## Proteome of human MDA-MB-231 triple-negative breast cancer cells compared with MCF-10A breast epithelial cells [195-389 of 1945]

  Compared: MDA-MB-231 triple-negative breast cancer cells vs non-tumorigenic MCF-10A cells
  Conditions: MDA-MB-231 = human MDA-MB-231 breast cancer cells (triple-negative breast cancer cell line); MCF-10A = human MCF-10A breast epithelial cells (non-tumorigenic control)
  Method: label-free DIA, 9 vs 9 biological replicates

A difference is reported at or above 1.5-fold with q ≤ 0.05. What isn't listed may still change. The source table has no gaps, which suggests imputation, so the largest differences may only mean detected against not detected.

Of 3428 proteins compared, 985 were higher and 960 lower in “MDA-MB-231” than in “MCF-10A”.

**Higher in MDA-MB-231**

| Gene | Factor | Same direction in |
| --- | --- | --- |
| EHMT1 | 12-fold | 7/9 |
| HMGA1 | 12-fold | 9/9 |
| CLIC3 | 12-fold | 9/9 |
| RP2 | 12-fold | 9/9 |
| SDF4 | 12-fold | 9/9 |
| OCRL | 12-fold | 9/9 |
| IQGAP3 | 12-fold | 9/9 |
| PLEKHA5 | 12-fold | 8/9 |
| STX10 | 12-fold | 9/9 |
| EXOC7 | 12-fold | 9/9 |
| CKB | 12-fold | 9/9 |
| SMARCA1 | 12-fold | 9/9 |
| AXL | 12-fold | 9/9 |
| ENO2 | 11-fold | 9/9 |
| CEP55 | 11-fold | 9/9 |
| UAP1L1 | 11-fold | 9/9 |
| S100A3 | 11-fold | 9/9 |
| ACYP1 | 11-fold | 9/9 |
| DDAH1 | 10-fold | 9/9 |
| FNBP1 | 10-fold | 9/9 |
| CLIC6 | 10-fold | 9/9 |
| TMEM263 | 10-fold | 9/9 |
| IGFBP7 | 10-fold | 9/9 |
| SH3GLB2 | 10-fold | 9/9 |
| SAMHD1 | 10-fold | 9/9 |
| ARHGEF7 | 10-fold | 9/9 |
| TNS3 | 10-fold | 9/9 |
| C19orf53 | 9.9-fold | 9/9 |
| KIF4A | 9.9-fold | 9/9 |
| GLIPR1 | 9.9-fold | 9/9 |
| STK38 | 9.9-fold | 9/9 |
| ITM2B | 9.9-fold | 8/9 |
| DNMBP | 9.8-fold | 9/9 |
| CDK7 | 9.8-fold | 9/9 |
| SPC24 | 9.5-fold | 9/9 |
| NES | 9.5-fold | 9/9 |
| GOLM1 | 9.5-fold | 9/9 |
| CDA | 9.3-fold | 9/9 |
| FAM114A1 | 9.2-fold | 9/9 |
| PIP4K2A | 9.2-fold | 9/9 |
| CIP2A | 9.2-fold | 9/9 |
| TFRC | 9.2-fold | 9/9 |
| RAB11FIP5 | 9.2-fold | 9/9 |
| ARFGAP3 | 9-fold | 9/9 |
| WBP2 | 9-fold | 9/9 |
| MARCKSL1 | 8.9-fold | 9/9 |
| APLP2 | 8.8-fold | 9/9 |
| CAP2 | 8.6-fold | 9/9 |
| NUDT3 | 8.5-fold | 9/9 |
| PSMB9 | 8.3-fold | 9/9 |
| VRK1 | 8.2-fold | 9/9 |
| NEU1 | 8.1-fold | 9/9 |
| FADS2 | 8.1-fold | 9/9 |
| PRPSAP2 | 8.1-fold | 9/9 |
| SCRN1 | 8.1-fold | 9/9 |
| NT5DC3 | 8-fold | 9/9 |
| CMTR1 | 8-fold | 9/9 |
| BRD4 | 8-fold | 9/9 |
| THUMPD3 | 8-fold | 9/9 |
| S100A4 | 8-fold | 9/9 |
| CARHSP1 | 8-fold | 9/9 |
| GNAS | 7.9-fold | 9/9 |
| WDR11 | 7.9-fold | 8/9 |
| PSME3IP1 | 7.8-fold | 9/9 |
| NECTIN2 | 7.8-fold | 9/9 |
| JAK1 | 7.8-fold | 9/9 |
| TP53 | 7.8-fold | 9/9 |
| C17orf75 | 7.8-fold | 9/9 |
| ACBD5 | 7.8-fold | 9/9 |
| KIFBP | 7.7-fold | 9/9 |
| NEK7 | 7.7-fold | 9/9 |
| XIAP | 7.7-fold | 8/9 |
| ZW10 | 7.7-fold | 9/9 |
| MAPKAPK2 | 7.6-fold | 9/9 |
| SERPINE1 | 7.6-fold | 9/9 |
| UBE2L6 | 7.5-fold | 8/9 |
| PRC1 | 7.5-fold | 8/9 |
| ENPP1 | 7.5-fold | 9/9 |
| PUDP | 7.4-fold | 9/9 |
| ESAM | 7.4-fold | 9/9 |
| PBK | 7.3-fold | 9/9 |
| MORF4L1 | 7.2-fold | 9/9 |
| PSMD10 | 7.2-fold | 9/9 |
| TP53RK | 7.2-fold | 9/9 |
| TAX1BP1 | 7.2-fold | 9/9 |
| GAMT | 7.1-fold | 9/9 |
| ZDHHC5 | 7.1-fold | 9/9 |
| MICAL2 | 7.1-fold | 9/9 |
| ENY2 | 7.1-fold | 9/9 |
| NUCB2 | 7.1-fold | 9/9 |
| AK6 | 7.1-fold | 9/9 |
| TSC22D2 | 7.1-fold | 9/9 |
| RTF2 | 7-fold | 9/9 |
| FOXK1 | 7-fold | 9/9 |
| TXNRD1 | 7-fold | 9/9 |
| LMAN2L | 6.9-fold | 9/9 |
| ARHGAP29 | 6.9-fold | 9/9 |
| UBE2T | 6.9-fold | 9/9 |

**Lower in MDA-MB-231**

| Gene | Factor | Same direction in |
| --- | --- | --- |
| GUK1 | 12-fold | 9/9 |
| HTRA1 | 11-fold | 9/9 |
| SQOR | 11-fold | 9/9 |
| MISP | 11-fold | 9/9 |
| SIGMAR1 | 11-fold | 9/9 |
| PPIC | 11-fold | 9/9 |
| TIMM21 | 11-fold | 9/9 |
| NDUFB5 | 11-fold | 9/9 |
| DPP7 | 11-fold | 9/9 |
| SCARB1 | 11-fold | 9/9 |
| NDUFA3 | 11-fold | 9/9 |
| ATP5PF | 10-fold | 9/9 |
| ETHE1 | 10-fold | 9/9 |
| BCS1L | 10-fold | 9/9 |
| PCCA | 10-fold | 9/9 |
| BPNT2 | 9.9-fold | 9/9 |
| TAGLN | 9.8-fold | 9/9 |
| IL1RN | 9.8-fold | 9/9 |
| AHNAK2 | 9.6-fold | 9/9 |
| GPX1 | 9.5-fold | 9/9 |
| TYMP | 9.1-fold | 9/9 |
| MPZL1 | 9.1-fold | 9/9 |
| NDUFS6 | 8.7-fold | 9/9 |
| SERPINE2 | 8.7-fold | 9/9 |
| FBLIM1 | 8.6-fold | 9/9 |
| SYNE2 | 8.4-fold | 9/9 |
| EVPL | 8.4-fold | 9/9 |
| SLC26A2 | 8.2-fold | 9/9 |
| NME3 | 8.2-fold | 9/9 |
| GGH | 8.1-fold | 9/9 |
| BCL2L13 | 8.1-fold | 9/9 |
| KDSR | 8.1-fold | 9/9 |
| TATDN1 | 8.1-fold | 9/9 |
| ACAA2 | 8-fold | 9/9 |
| COA6 | 8-fold | 9/9 |
| AK3 | 7.9-fold | 9/9 |
| NDUFB3 | 7.9-fold | 9/9 |
| CPVL | 7.9-fold | 9/9 |
| ACSL1 | 7.9-fold | 9/9 |
| METTL1 | 7.8-fold | 9/9 |
| IL18 | 7.7-fold | 9/9 |
| PLOD2 | 7.7-fold | 9/9 |
| NDUFB9 | 7.7-fold | 9/9 |
| RDH13 | 7.7-fold | 9/9 |
| FTH1 | 7.6-fold | 9/9 |
| PSEN2 | 7.5-fold | 9/9 |
| IMP4 | 7.5-fold | 9/9 |
| TARS2 | 7.5-fold | 9/9 |
| MYO1D | 7.5-fold | 9/9 |
| NDUFB8 | 7.4-fold | 9/9 |
| GLG1 | 7.3-fold | 9/9 |
| HADHB | 7.3-fold | 9/9 |
| SLC38A2 | 7.3-fold | 9/9 |
| CPT2 | 7.2-fold | 9/9 |
| INTS3 | 7.2-fold | 9/9 |
| CRYBG1 | 7.2-fold | 9/9 |
| NDUFA13 | 7.2-fold | 9/9 |
| NDUFB4 | 7.1-fold | 9/9 |
| PPL | 7.1-fold | 9/9 |
| AGPAT5 | 7-fold | 9/9 |
| NNMT | 7-fold | 9/9 |
| VWA8 | 6.8-fold | 9/9 |
| TIA1 | 6.8-fold | 9/9 |
| PPOX | 6.7-fold | 9/9 |
| SDCBP2 | 6.7-fold | 9/9 |
| SAMM50 | 6.7-fold | 9/9 |
| ATP13A1 | 6.6-fold | 9/9 |
| CEBPB | 6.6-fold | 9/9 |
| PEX11B | 6.6-fold | 9/9 |
| ATP5PB | 6.5-fold | 9/9 |
| S100A16 | 6.5-fold | 9/9 |
| MRPS25 | 6.4-fold | 9/9 |
| DARS2 | 6.4-fold | 9/9 |
| C3 | 6.3-fold | 9/9 |
| PTGES | 6.2-fold | 9/9 |
| SFN | 6.1-fold | 9/9 |
| LYPLA1 | 6.1-fold | 9/9 |
| RECQL | 6-fold | 9/9 |
| ENAH | 6-fold | 9/9 |
| ERMP1 | 6-fold | 9/9 |
| ADAM15 | 6-fold | 9/9 |
| TRAP1 | 5.9-fold | 9/9 |
| PPTC7 | 5.9-fold | 9/9 |
| CRIM1 | 5.9-fold | 9/9 |
| CEBPZ | 5.9-fold | 9/9 |
| DHCR24 | 5.9-fold | 9/9 |
| SUCLA2 | 5.8-fold | 9/9 |
| NDUFA2 | 5.8-fold | 9/9 |
| ERGIC1 | 5.8-fold | 9/9 |
| GCLC | 5.8-fold | 9/9 |
| PMPCA | 5.8-fold | 9/9 |
| NDUFS3 | 5.8-fold | 9/9 |
| UQCRQ | 5.7-fold | 9/9 |
| PFN2 | 5.7-fold | 9/9 |
| NDUFA10 | 5.7-fold | 9/9 |
| NDUFB10 | 5.7-fold | 9/9 |
| AK2 | 5.7-fold | 9/9 |